Ribosomal protein L3 (RPL3) in Triticum aestivum

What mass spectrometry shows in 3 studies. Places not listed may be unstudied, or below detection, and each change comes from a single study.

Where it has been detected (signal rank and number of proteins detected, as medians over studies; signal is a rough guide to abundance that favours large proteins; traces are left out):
- wheat flour [#230 of 1900 (1 study)]
- sourdough (microbial community with Triticum aestivum) [#470 of 2500 (1 study)]
- leaf [#710 of 4100 (1 study)]
- root [#1400 of 6100 (1 study)]
- sourdough bread (microbial community with Triticum aestivum) [#880 of 1800 (1 study)]

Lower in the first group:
- drought (20% PEG-6000, 8 days) vs control — leaves of hydroponically grown wheat seedlings (cultivar Leningradskaya 6) — 1.5x (n=3)